# Inosine-5'-monophosphate dehydrogenase (Impdh2), Mesocricetus auratus

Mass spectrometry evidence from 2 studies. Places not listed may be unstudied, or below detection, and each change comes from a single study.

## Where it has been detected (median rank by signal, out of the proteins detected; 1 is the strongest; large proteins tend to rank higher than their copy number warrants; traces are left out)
- BHK-21 cells; #440 of 7000 (1 study)
- inferior colliculus; #2100 of 5000 (1 study)

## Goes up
- hamster BHK-21 fibroblast cells | 4 °C cold exposure vs 37 °C | 1.4x (n=4)